# Proteome of Xylanibacter ruminicola and Butyrivibrio fibrisolvens co-cultures grown on fructose (rows 1–236 of 1417)

Xylanibacter ruminicola (formerly Prevotella ruminicola) is a hemicellulose-degrading rumen bacterium, and Butyrivibrio fibrisolvens is a rumen polysaccharide degrader that produces butyrate. The two were inoculated together in YCFA medium with fructose, and the proteins in the cell pellet were measured together.

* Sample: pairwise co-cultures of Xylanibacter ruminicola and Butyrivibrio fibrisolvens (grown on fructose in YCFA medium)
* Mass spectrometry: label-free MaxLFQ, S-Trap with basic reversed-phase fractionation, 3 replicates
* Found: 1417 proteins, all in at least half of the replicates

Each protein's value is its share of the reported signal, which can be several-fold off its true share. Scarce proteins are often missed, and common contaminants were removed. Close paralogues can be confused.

* SHI83999.1 glyceraldehyde 3-phosphate dehydrogenase — 2.5%
* SHI12787.1 DNA-binding protein HU-beta — 2.1%
* SHI27198.1 small subunit ribosomal protein S9 — 1.9%
* SHI29118.1 multiple sugar transport system ATP-binding protein — 1.5%
* SHI29334.1 DNA-binding protein HU-beta — 1.4%
* SHI72378.1 3-hydroxybutyryl-CoA dehydrogenase — 1.3%
* SHI26939.1 large subunit ribosomal protein L10 — 1.2%
* SHH69157.1 putative multiple sugar transport system substrate-binding protein — 1.2%
* SHI26927.1 large subunit ribosomal protein L1 — 1.1%
* SHH02046.1 GGGtGRT protein — 1.1%
* SHI23321.1 large subunit ribosomal protein L27 — 1.1%
* SHI34919.1 phosphoenolpyruvate carboxykinase (ATP) — 1.1%
* SHH48055.1 small subunit ribosomal protein S16 — 1.1%
* SHI84055.1 phosphoglycerate kinase — 1.1%
* SHI27058.1 large subunit ribosomal protein L24 — 1%
* SHI46994.1 arabinogalactan oligomer / maltooligosaccharide transport system substrate-binding protein — 0.98%
* SHI27010.1 large subunit ribosomal protein L23 — 0.95%
* SHI27042.1 large subunit ribosomal protein L29 — 0.95%
* SHI27016.1 large subunit ribosomal protein L2 — 0.92%
* SHI27100.1 large subunit ribosomal protein L30 — 0.89%
* SHI27093.1 small subunit ribosomal protein S5 — 0.86%
* SHI72300.1 electron transfer flavoprotein beta subunit — 0.84%
* SHH02081.1 NifU homolog involved in Fe-S cluster formation — 0.83%
* SHI05043.1 small subunit ribosomal protein S6 — 0.81%
* SHI72338.1 butyryl-CoA dehydrogenase — 0.77%
* SHI27106.1 large subunit ribosomal protein L15 — 0.75%
* SHI27138.1 small subunit ribosomal protein S13 — 0.74%
* SHI72467.1 acetyl-CoA C-acetyltransferase — 0.72%
* SHI26962.1 SSU ribosomal protein S12P — 0.72%
* SHI24093.1 SSU ribosomal protein S21P — 0.72%
* SHI72257.1 electron transfer flavoprotein alpha subunit — 0.71%
* SHI26968.1 small subunit ribosomal protein S7 — 0.68%
* SHH43614.1 small subunit ribosomal protein S20 — 0.67%
* SHI26994.1 SSU ribosomal protein S10P — 0.65%
* SHI27080.1 large subunit ribosomal protein L6 — 0.65%
* SHH83935.1 pyruvate phosphate dikinase — 0.63%
* SHI28581.1 formate C-acetyltransferase — 0.59%
* SHI26899.1 large subunit ribosomal protein L33 — 0.59%
* SHI26979.1 elongation factor Tu — 0.57%
* SHI26151.1 fructose-bisphosphate aldolase, class II — 0.56%
* SHI27048.1 small subunit ribosomal protein S17 — 0.55%
* SHI72508.1 putative sigma-54 modulation protein — 0.54%
* SHI24041.1 Biotin-requiring enzyme — 0.52%
* SHI26869.1 butyrate kinase — 0.52%
* SHI27149.1 small subunit ribosomal protein S4 — 0.5%
* SHI27021.1 small subunit ribosomal protein S19 — 0.47%
* SHH53499.1 glutamate dehydrogenase (NADP+) — 0.46%
* SHI15256.1 small subunit ribosomal protein S2 — 0.45%
* SHI11545.1 large subunit ribosomal protein L35 — 0.44%
* SHI15246.1 elongation factor Ts — 0.43%
* SHI27072.1 small subunit ribosomal protein S8 — 0.43%
* SHI26946.1 large subunit ribosomal protein L7/L12 — 0.42%
* SHI27161.1 large subunit ribosomal protein L17 — 0.41%
* SHI98393.1 trigger factor — 0.41%
* SHI49258.1 3-oxoacyl-[acyl-carrier-protein] synthase II — 0.41%
* SHI27143.1 small subunit ribosomal protein S11 — 0.4%
* SHI26974.1 elongation factor G — 0.4%
* SHI27005.1 large subunit ribosomal protein L4 — 0.4%
* SHI25606.1 2-dehydro-3-deoxyphosphogluconate aldolase / (4S)-4-hydroxy-2-oxoglutarate aldolase — 0.4%
* SHH45839.1 basic membrane protein A — 0.39%
* SHI27194.1 large subunit ribosomal protein L13 — 0.39%
* SHI27000.1 large subunit ribosomal protein L3 — 0.38%
* SHI15944.1 chaperonin GroEL — 0.38%
* SHI05024.1 single-strand DNA-binding protein — 0.38%
* SHI84552.1 small subunit ribosomal protein S1 — 0.36%
* SHI26952.1 DNA-directed RNA polymerase subunit beta — 0.36%
* SHI04622.1 pyruvate-ferredoxin/flavodoxin oxidoreductase — 0.36%
* SHI53714.1 L-fucose isomerase — 0.35%
* SHI72426.1 enoyl-CoA hydratase — 0.35%
* SHI23076.1 large subunit ribosomal protein L28 — 0.35%
* SHI02920.1 superoxide reductase — 0.35%
* SHH12853.1 oligopeptide transport system substrate-binding protein — 0.34%
* SHI27087.1 large subunit ribosomal protein L18 — 0.34%
* SHI27053.1 large subunit ribosomal protein L14 — 0.33%
* SHI84107.1 triosephosphate isomerase — 0.33%
* SHH70425.1 transketolase — 0.32%
* SHH48242.1 large subunit ribosomal protein L19 — 0.32%
* SHI18757.1 Rubrerythrin — 0.3%
* SHI26920.1 large subunit ribosomal protein L11 — 0.3%
* SHI11560.1 large subunit ribosomal protein L20 — 0.29%
* SHH70392.1 transketolase — 0.29%
* SHI05006.1 small subunit ribosomal protein S18 — 0.29%
* SHI27032.1 small subunit ribosomal protein S3 — 0.29%
* SHI59313.1 polyribonucleotide nucleotidyltransferase — 0.28%
* SHI26862.1 phosphate butyryltransferase — 0.28%
* SHI24056.1 Acetyl-CoA carboxylase, carboxyltransferase component — 0.28%
* SHH47553.1 large subunit ribosomal protein L32 — 0.28%
* SHI59259.1 small subunit ribosomal protein S15 — 0.28%
* SHI24166.1 DNA-binding regulatory protein, YebC/PmpR family — 0.27%
* SHI93832.1 hypothetical protein SAMN02745229_03866 — 0.27%
* SHI23304.1 large subunit ribosomal protein L21 — 0.27%
* SHI27063.1 large subunit ribosomal protein L5 — 0.27%
* SHI40397.1 cold shock protein (beta-ribbon, CspA family) — 0.26%
* SHI20779.1 molecular chaperone DnaK — 0.26%
* SHI27026.1 large subunit ribosomal protein L22 — 0.26%
* SHH89614.1 glucose-6-phosphate isomerase — 0.26%
* SHH88963.1 hypothetical protein SAMN02745229_01087 — 0.25%
* SHH89305.1 putative multiple sugar transport system substrate-binding protein — 0.24%
* SHI27112.1 protein translocase subunit secY/sec61 alpha — 0.24%
* SHH93898.1 DNA-binding protein HU-beta — 0.24%
* SHI70787.1 putative aldouronate transport system substrate-binding protein — 0.23%
* SHI17667.1 raffinose/stachyose/melibiose transport system substrate-binding protein — 0.21%
* SHI36203.1 methionine adenosyltransferase — 0.21%
* SHI29611.1 fructose-bisphosphate aldolase, class II — 0.21%
* SHH03631.1 glutamate synthase (NADPH/NADH) small chain — 0.21%
* SHI26957.1 DNA-directed RNA polymerase subunit beta' — 0.21%
* SHI58327.1 ribosome recycling factor — 0.21%
* SHI85291.1 deoxyribose-phosphate aldolase — 0.21%
* SHI24395.1 elongation factor G — 0.2%
* SHH53624.1 elongation factor P — 0.2%
* SHI15036.1 hypothetical protein SAMN02745229_01668 — 0.19%
* SHI27155.1 DNA-directed RNA polymerase subunit alpha — 0.19%
* SHI25366.1 large subunit ribosomal protein L31 — 0.19%
* SHI55703.1 replication restart DNA helicase PriA — 0.19%
* SHI12658.1 6-phosphofructokinase 1 — 0.19%
* SHI24023.1 oxaloacetate decarboxylase, alpha subunit — 0.18%
* SHI58284.1 uridylate kinase — 0.16%
* SHH42247.1 D-3-phosphoglycerate dehydrogenase — 0.16%
* SHI27642.1 diaminopimelate dehydrogenase — 0.15%
* SHJ06669.1 Helix-turn-helix domain-containing protein — 0.14%
* SHH55323.1 raffinose/stachyose/melibiose transport system substrate-binding protein — 0.14%
* SHI17678.1 sucrose phosphorylase — 0.14%
* SHH42211.1 phosphoserine aminotransferase apoenzyme — 0.14%
* SHI22822.1 ketol-acid reductoisomerase — 0.14%
* SHI40166.1 threonyl-tRNA synthetase — 0.13%
* SHI36567.1 Regulator of protease activity HflC, stomatin/prohibitin superfamily — 0.13%
* SHI11530.1 translation initiation factor IF-3 — 0.13%
* SHH12083.1 Leucyl aminopeptidase (aminopeptidase T) — 0.13%
* SHI53613.1 F-type H+-transporting ATPase subunit beta — 0.13%
* SHI20685.1 PTS HPr component phosphorylation site — 0.13%
* SHJ05842.1 phosphoglucomutase — 0.13%
* SHH41724.1 Membrane protease subunit, stomatin/prohibitin family, contains C-terminal Zn-ribbon domain — 0.13%
* SHH47466.1 phosphate acetyltransferase — 0.13%
* SHI92359.1 aspartate kinase — 0.13%
* SHH69128.1 putative multiple sugar transport system ATP-binding protein — 0.12%
* SHI29268.1 Uncharacterized conserved protein YaaN involved in tellurite resistance — 0.12%
* SHI46203.1 D-methionine transport system substrate-binding protein — 0.12%
* SHI17607.1 hypothetical protein SAMN02745229_01871 — 0.12%
* SHH52696.1 PTS system, fructose-specific IIC component — 0.12%
* SHI98348.1 ATP-dependent Clp protease, protease subunit — 0.12%
* SHI24101.1 alanyl-tRNA synthetase — 0.12%
* SHI17688.1 alpha-galactosidase — 0.12%
* SHI28609.1 protein of unknown function — 0.12%
* SHI29565.1 alpha-glucosidase — 0.12%
* SHI72678.1 two-component system, chemotaxis family, response regulator CheY — 0.11%
* SHI92496.1 IMP dehydrogenase — 0.11%
* SHI26124.1 DNA-binding response regulator, OmpR family, contains REC and winged-helix (wHTH) domain — 0.11%
* SHI56469.1 spoIIIJ-associated protein — 0.11%
* SHI49958.1 Nitroreductase — 0.11%
* SHI36298.1 6-phosphofructokinase — 0.11%
* SHI86308.1 putative endopeptidase — 0.11%
* SHH46662.1 methylglyoxal synthase — 0.1%
* SHI17362.1 flagellin — 0.1%
* SHI25552.1 hypothetical protein SAMN02745229_02464 — 0.1%
* SHI20416.1 hypothetical protein SAMN02745229_02050 — 0.098%
* SHI53514.1 F-type H+-transporting ATPase subunit alpha — 0.098%
* SHH52740.1 phosphocarrier protein — 0.098%
* SHI59001.1 translation initiation factor IF-2 — 0.097%
* SHI27037.1 large subunit ribosomal protein L16 — 0.096%
* SHI28493.1 carbon storage regulator, CsrA — 0.096%
* SHH85517.1 4-methyl-5(b-hydroxyethyl)-thiazole monophosphate biosynthesis — 0.092%
* SHH41388.1 hypothetical protein SAMN02745229_00381 — 0.092%
* SHI84711.1 electron transport complex protein RnfC — 0.092%
* SHH12914.1 phosphoglycerate mutase — 0.091%
* SHI46619.1 phosphoribosylamine--glycine ligase — 0.09%
* SHI49305.1 3-oxoacyl-[acyl-carrier-protein] reductase — 0.09%
* SHI22864.1 branched-chain amino acid aminotransferase — 0.09%
* SHI18534.1 Uncharacterized protein, pyridoxamine 5'-phosphate oxidase (PNPOx-like) family — 0.089%
* SHI20392.1 dTDP-4-dehydrorhamnose reductase — 0.089%
* SHI11490.1 Adenylosuccinate synthetase — 0.089%
* SHI20431.1 flagellar operon protein TIGR03826 — 0.087%
* SHI25612.1 2-dehydro-3-deoxygluconokinase — 0.086%
* SHI46071.1 cysteine synthase A — 0.086%
* SHI20832.1 aldose 1-epimerase — 0.086%
* SHI04549.1 ribose 5-phosphate isomerase B — 0.086%
* SHH13802.1 glycerol-3-phosphate dehydrogenase — 0.085%
* SHI28351.1 dTDP-glucose 4,6-dehydratase — 0.083%
* SHI52269.1 peptidyl-prolyl cis-trans isomerase B (cyclophilin B) — 0.083%
* SHH89561.1 Cytidylate kinase — 0.083%
* SHI58847.1 NusA antitermination factor — 0.082%
* SHI23363.1 ribosome-associated protein — 0.081%
* SHH94531.1 glycerate dehydrogenase — 0.081%
* SHH03747.1 Formate-tetrahydrofolate ligase — 0.081%
* SHI15464.1 two-component system, chemotaxis family, response regulator CheY — 0.081%
* SHI56765.1 seryl-tRNA synthetase — 0.08%
* SHH02238.1 aspartate-semialdehyde dehydrogenase — 0.079%
* SHI04668.1 large subunit ribosomal protein L9 — 0.078%
* SHI04001.1 UDP-glucuronate decarboxylase — 0.078%
* SHI23160.1 hypothetical protein SAMN02745229_02248 — 0.077%
* SHI04569.1 L-threonylcarbamoyladenylate synthase — 0.077%
* SHH93979.1 Protein of unknown function — 0.076%
* SHH03825.1 hypothetical protein SAMN02745229_00059 — 0.076%
* SHH66770.1 multiple sugar transport system substrate-binding protein — 0.076%
* SHI84974.1 electron transport complex, RnfABCDGE type, B subunit — 0.075%
* SHH04764.1 iron (metal) dependent repressor, DtxR family — 0.075%
* SHI70121.1 hypothetical protein SAMN02745229_03482 — 0.075%
* SHI43912.1 dihydroorotate dehydrogenase (NAD+) catalytic subunit — 0.071%
* SHI59052.1 ribosome-binding factor A — 0.071%
* SHH82532.1 3-deoxy-D-arabinoheptulosonate-7-phosphate synthase — 0.071%
* SHI96412.1 Membrane protease subunit, stomatin/prohibitin family, contains C-terminal Zn-ribbon domain — 0.07%
* SHI15958.1 chaperonin GroES — 0.069%
* SHH42085.1 zinc-ribbon domain-containing protein — 0.069%
* SHI58236.1 Polymer-forming protein — 0.069%
* SHI50009.1 glutathione peroxidase — 0.068%
* SHI24346.1 malate dehydrogenase (oxaloacetate-decarboxylating) — 0.067%
* SHI49208.1 3-hydroxyacyl-[acyl-carrier-protein] dehydratase — 0.067%
* SHI13865.1 LL-diaminopimelate aminotransferase apoenzyme — 0.067%
* SHH41036.1 ribonucrease Y — 0.066%
* SHI46531.1 phosphoribosylformylglycinamidine cyclo-ligase — 0.066%
* SHI18379.1 simple sugar transport system substrate-binding protein — 0.065%
* SHI40209.1 SEC-C motif-containing protein — 0.065%
* SHI29420.1 hypoxanthine phosphoribosyltransferase — 0.064%
* SHI92596.1 hypothetical protein SAMN02745229_03850 — 0.064%
* SHH85117.1 putative aldouronate transport system substrate-binding protein — 0.063%
* SHI27131.1 translation initiation factor IF-1 — 0.063%
* SHI23338.1 RNA-binding protein — 0.063%
* SHI49404.1 enoyl-[acyl-carrier protein] reductase II — 0.063%
* SHH54030.1 cell division protein FtsZ — 0.063%
* SHH40870.1 recombination protein RecA — 0.063%
* SHH45800.1 ABC-type glycerol-3-phosphate transport system, substrate-binding protein — 0.063%
* SHI47034.1 arabinogalactan oligomer / maltooligosaccharide transport system permease protein — 0.063%
* SHH83862.1 ATPase components of ABC transporters with duplicated ATPase domains — 0.062%
* SHI40490.1 dihydrodipicolinate reductase — 0.062%
* SHI27119.1 Adenylate kinase — 0.062%
* SHH85703.1 alpha-N-arabinofuranosidase — 0.062%
* SHI23093.1 hypothetical protein SAMN02745229_02239 — 0.062%
* SHI48475.1 leucyl-tRNA synthetase — 0.062%
* SHI53803.1 UDP-N-acetylglucosamine/UDP-N-acetylgalactosaminediphosphorylase — 0.061%
* SHH45879.1 simple sugar transport system ATP-binding protein — 0.061%
* SHI12899.1 ech hydrogenase subunit E — 0.06%
* SHI53408.1 F-type H+-transporting ATPase subunit b — 0.059%
* SHI40628.1 GTP-binding protein — 0.059%
* SHH66505.1 Ribose 5-phosphate isomerase RpiB — 0.059%
* SHI10862.1 Inosine-uridine nucleoside N-ribohydrolase — 0.059%
* SHI04307.1 stage V sporulation protein G — 0.058%
* SHI85608.1 4Fe-4S binding domain-containing protein — 0.058%

Every highly ranked protein comes from B. fibrisolvens: glycolytic enzymes, a large set of ribosomal proteins, HU DNA-binding proteins, sugar transporters and butyrate-pathway enzymes. X. ruminicola proteins were essentially not detected. This list should therefore be read as the B. fibrisolvens side of the co-culture, and it does not show the X. ruminicola partner.